# FMP52, Protein FMP52, mitochondrial in Saccharomyces cerevisiae

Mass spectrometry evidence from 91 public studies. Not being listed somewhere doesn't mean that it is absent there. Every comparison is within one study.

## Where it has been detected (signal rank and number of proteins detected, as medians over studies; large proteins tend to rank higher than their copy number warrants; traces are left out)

meiotic cells; rank 800 of 2600 (1 study)
cultured cells; rank 980 of 3100 (78 studies, middle half 700 to 1200)
colonies; rank 1000 of 2500 (1 study)

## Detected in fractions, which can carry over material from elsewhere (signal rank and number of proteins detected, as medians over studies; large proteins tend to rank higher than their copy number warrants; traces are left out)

cultured cells, mitochondria; rank 270 of 2700 (6 studies, 180 to 490)
cultured cells, carbonate-washed membranes; rank 360 of 2900 (1 study)
cultured cells, vacuoles; rank 400 of 2000 (2 studies, 390 to 420)
cultured cells, ER membranes, Rtn1 immunoisolation; rank 380 of 1600 (1 study)
cultured cells, vacuolar membrane; rank 570 of 2600 (1 study)
cultured cells, 3,000 g pellet; rank 710 of 3900 (1 study)
cultured cells, nucleus; rank 670 of 3400 (1 study)
cultured cells, ER membranes, Elo3 immunoisolation; rank 560 of 2100 (1 study)
cultured cells, crude membranes; rank 740 of 3500 (1 study)
cultured cells, 6,000 g pellet; rank 800 of 4000 (1 study)
cultured cells, 1,000 g pellet; rank 810 of 3900 (1 study)
cultured cells, 12,000 g pellet; rank 800 of 3600 (1 study)
cultured cells, insoluble fraction; rank 860 of 3200 (2 studies, 840 to 880)
cultured cells, 24,000 g pellet; rank 920 of 3400 (1 study)

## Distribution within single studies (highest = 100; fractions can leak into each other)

fractions of cultured cells: ER membranes, Rtn1 immunoisolation 100, carbonate-washed membranes 61, crude membranes 32, whole 17
fractions of cultured cells: 3,000 g pellet 100, 1,000 g pellet 83, 6,000 g pellet 72, 12,000 g pellet 57, down to cytosol 6

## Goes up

Saccharomyces cerevisiae chemostat cultures at dilution rate 0.2 per hour; nitrogen limitation (C/N 50) vs carbon limitation: 1.3-fold (n=2)
Saccharomyces cerevisiae cells grown in synthetic complete glucose medium; ups1Δ vs wild type: 2.1-fold (n=4)
Saccharomyces cerevisiae cells; ethanol vs glucose as carbon source, wild type: 2.4-fold (n=4)

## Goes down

Saccharomyces cerevisiae cells; UPF3 deletion vs wild type: 1.6-fold (n=4)
clarified lysate of Saccharomyces cerevisiae BY4742 cells from log-phase culture; desiccated and rehydrated soluble fraction vs total lysate: 1.6-fold (n=3)

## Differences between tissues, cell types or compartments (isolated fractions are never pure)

Saccharomyces cerevisiae cells expressing Elo3 bait grown in SCD complete medium; Elo3-isolated ER membranes vs whole cell lysate: 5.3-fold higher (n=3)
Saccharomyces cerevisiae cells expressing Rtn1 bait grown in SCD complete medium; Rtn1-isolated ER membranes vs whole cell lysate: 4.3-fold higher (n=3)